Effect of maternal drought on metabolites in dry embryos of malting barley line HOR 4710

Mother plants of the malting barley breeding line HOR 4710 were either watered normally or held at 16% field capacity from one week after flowering until harvest, both at 22/18 °C. Embryos were dissected from the dry, after-ripened seeds and profiled by GC-MS. The comparison asks whether drought experienced by the parent plant leaves a lasting mark on the metabolism of the next generation's embryos.

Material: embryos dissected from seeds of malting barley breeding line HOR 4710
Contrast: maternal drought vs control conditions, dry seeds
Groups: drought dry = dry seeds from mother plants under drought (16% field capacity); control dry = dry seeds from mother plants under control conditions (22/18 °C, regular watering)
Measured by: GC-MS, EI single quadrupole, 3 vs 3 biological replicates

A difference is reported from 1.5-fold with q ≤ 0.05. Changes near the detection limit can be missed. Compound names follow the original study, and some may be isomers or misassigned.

Of 89 compounds compared, 3 were higher and none lower in “drought dry” than in “control dry”.

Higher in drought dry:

| metabolite | fold change | replicates agreeing |
| --- | --- | --- |
| Aminoadipic acid | 2.9x | 3/3 |
| Fumaric acid | 2.8x | 3/3 |
| Erythronic acid | 2.4x | 3/3 |

Three metabolites pass the test, all higher after maternal drought. Fumaric acid, a citric acid cycle intermediate, and erythronic acid stay elevated in drought-derived embryos after imbibition as well, whereas fumarate in control embryos rises only partly with imbibition. Aminoadipic acid is an intermediate of lysine breakdown.